**PE 20:2_22:6**

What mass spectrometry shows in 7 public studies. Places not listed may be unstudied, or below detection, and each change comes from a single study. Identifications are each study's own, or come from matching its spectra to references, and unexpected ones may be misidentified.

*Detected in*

liver (Mus musculus): 4 studies
heart (Mus musculus): 2 studies
brain (Mus musculus): 2 studies
adrenal gland (Mus musculus): 1 study
brown adipose tissue (Mus musculus): 1 study
eye (Mus musculus): 1 study
kidney (Mus musculus): 1 study
skeletal muscle (Mus musculus): 1 study
testis (Mus musculus): 1 study
retina (Mus musculus): 1 study
liver tumor (Mus musculus): 1 study

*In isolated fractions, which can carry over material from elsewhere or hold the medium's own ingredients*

heart, mitochondria (Mus musculus): 1 study

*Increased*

Fads2 knockout vs wild type — brain of 8-10 week old male C57BL/6J mice — 2.4-fold (n=3)
Fads2 knockout vs wild type — testis of 8-10 week old male C57BL/6J mice — 3.5-fold (n=3)